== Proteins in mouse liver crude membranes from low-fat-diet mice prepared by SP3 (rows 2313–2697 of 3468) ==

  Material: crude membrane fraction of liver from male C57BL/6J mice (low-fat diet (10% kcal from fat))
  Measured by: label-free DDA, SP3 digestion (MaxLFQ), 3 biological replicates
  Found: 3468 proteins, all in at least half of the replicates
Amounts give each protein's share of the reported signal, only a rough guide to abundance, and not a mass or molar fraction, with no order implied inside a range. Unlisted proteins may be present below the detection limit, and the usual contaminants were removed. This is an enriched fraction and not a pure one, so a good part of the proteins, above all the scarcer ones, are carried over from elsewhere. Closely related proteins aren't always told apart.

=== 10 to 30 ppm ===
  Aars2
  Abca8b
  Abcb8
  Abcf2
  Abhd16a
  Abi1
  Abraxas2
  Acox3
  Adpgk
  Agk
  Agmo
  Ago2
  Aifm2
  Anp32e
  Ap1s1
  Ap3b1
  Ap3m1
  Arfgef1
  Arfip1
  Arhgap1
  Arih1
  Arl6ip5
  Arxes1
  Atg7
  Atp6v0a1
  Atp6v1d
  Atxn10
  Azgp1
  Bax
  Bid
  Bin1
  Bnip1
  Bri3bp
  Bst2
  C2cd2
  C8a
  Ca14
  Cab39
  Cask
  Casp6
  Casp8
  Cast
  Cav1
  Cavin2
  Ccar1
  Ccdc22
  Ccdc25
  Cdk5
  Cela2a
  Celf1
  Cert1
  Cfb
  Chchd4
  Chmp1b1
  Chmp4b
  Chtop
  Clcc1
  Clec4f
  Clmn
  Cmah
  Cmpk2
  Cmtm4
  Coa7
  Col14a1
  Col18a1
  Col4a2
  Coq5
  Coro7
  Cox15
  Cox20
  Cox6a2
  Cox7a2l
  Creld1
  Crk
  Cstf3
  Ctsl
  Cul1
  Cul3
  Cul4a
  Cul5
  Cuta
  Cyp39a1
  Cyp4a12b
  Cyp4f3
  Cyp7a1
  Czib
  Dap
  Ddx19a
  Ddx21
  Ddx39a
  Ddx3y
  Dek
  Deptor
  Diaph1
  Dnajc19
  Dpm3
  Dpp9
  Drg1
  Drg2
  Dsg2
  Dynll1
  Ecsit
  Edc4
  Eif2b1
  Eif2b5
  Emc10
  Enpp3
  Epb41l5
  Erg28
  Ergic3
  Esyt1
  F10
  Fads6
  Fam210b
  Fam3c
  Fam98a
  Farp1
  Fetub
  Fhl1
  Fitm2
  Flad1
  Flii
  Fubp1
  Fuom
  Fxr1
  Gas2
  Gfm2
  Gfpt1
  Ggt5
  Gltpd2
  Gmppa
  Gmpr2
  Gnaq
  Gosr2
  Gpat4
  Gpx3
  Grb2
  Guk1
  Hdac1
  Herc4
  Hexa
  Higd2a
  Hmbs
  Hmgb2
  Hmgb3
  Hmgn1
  Hspa13
  Hspa4l
  Hspb8
  Iba57
  Idnk
  Ifi30
  Igbp1
  Inhca
  Inpp1
  Ipo5
  Ist1
  Itm2b
  Ivns1abp
  Kif13a
  Lamtor3
  Letmd1
  Lsm2
  Lsm4
  Lsm5
  Lsm7
  Lss
  Luc7l2
  Lypla2
  Man2b2
  Mapk3
  Marchf5
  Marcks
  Mbp
  Mcat
  Mcu
  Mdp1
  Mesd
  Mmaa
  Mme
  Mocos
  Mocs2
  Mpp1
  Mrpl17
  Mrpl18
  Mrpl19
  Mrpl30
  Mrpl32
  Mrpl51
  Mrpl54
  Mrps18a
  Mrps18b
  Mrps24
  Mrps25
  Mt-Cyb
  Mtfr1l
  Mtor
  Myadm
  Mybbp1a
  Mycbp
  Myef2
  Myg1
  Myh7
  Naa10
  Naalad2
  Nadk
  Nae1
  Nanp
  Nckap1
  Ncstn
  Ndrg1
  Ndufaf1
  Ndufaf3
  Necap1
  Nek7
  Nfib
  Ngp
  Nherf2
  Nhp2
  Nif3l1
  Nop10
  Nudt16
  Nudt21
  Nudt4
  Nudt5
  Ogn
  Orm1
  Ormdl2
  Osbp
  Oxa1l
  Pafah1b2
  Paip1
  Pak2
  Parp9
  Pcmtd1
  Pdk1
  Pdxdc1
  Pex1
  Pfdn1
  Pgap1
  Pgghg
  Pgm2
  Phf5a
  Phkb
  Phkg2
  Pik3ap1
  Pisd
  Pkn1
  Plaa
  Pld3
  Pld4
  Plin4
  Plpp1
  Plpp3
  Pml
  Pnpla8
  Ppil1
  Ppp2r5a
  Ppp6r3
  Prcp
  Prkaa2
  Prkaca
  Prmt1
  Prune1
  Psip1
  Psmd10
  Psme4
  Psmf1
  Ptgs1
  Ptp4a2
  Ptpn11
  Pxn
  UPF0598 protein C8orf82 homolog (Q8VE95)
  Uncharacterized protein C2orf72 homolog (Q9CYS6)
  Rab3gap2
  Rabac1
  Rabggta
  Rad23a
  Ranbp2
  Rapgef4
  Rbks
  Rbm25
  Rbm3
  Rbm39
  Rbm47
  Rbx1
  Rcc1
  Rdh14
  Reep5
  Rin3
  Rnf114
  Rnf213
  Rras2
  Sars2
  Sdf2
  Sdr42e1
  Sec16a
  Sec23ip
  Serpina3n
  Sf3a3
  Sgk2
  Shtn1
  Sirt2
  Sirt3
  Skic8
  Slc25a32
  Slc27a4
  Slc2a9
  Slc39a14
  Slc7a2
  Slmap
  Smc3
  Snrnp200
  Snrnp40
  Snrpb
  Snx1
  Snx4
  Snx9
  Sod3
  Sorbs1
  Sphk2
  Sra1
  Srp9
  Srrm1
  Srrt
  Srsf6
  Srxn1
  Stat5b
  Stim1
  Stx5
  Stx7
  Stxbp3
  Supt5h
  Syap1
  Tagln
  Taok3
  Tap1
  Tap2
  Tapbpl
  Tapt1
  Tbcb
  Tex264
  Them4
  Timm10
  Timm22
  Timm29
  Tiprl
  Tmem43
  Tmprss6
  Tmx2
  Tnnc2
  Tnpo1
  Trappc3
  Tsfm
  Tsg101
  Tsnax
  Ttll12
  Tuba1b
  Txn2
  Txndc15
  Tysnd1
  Uap1
  Uba3
  Ube2h
  Ube2m
  Ufsp2
  Ugt1a2
  Unc45a
  Uqcc3
  Uqcr11
  Usp15
  Usp4
  Usp7
  Vac14
  Vamp3
  Vps26b
  Xpnpep1
  Xpo1
  Yipf3
  Ykt6
  Yme1l1
  Zbtb20
  Zc3h15
  Zc3h18
  Zfr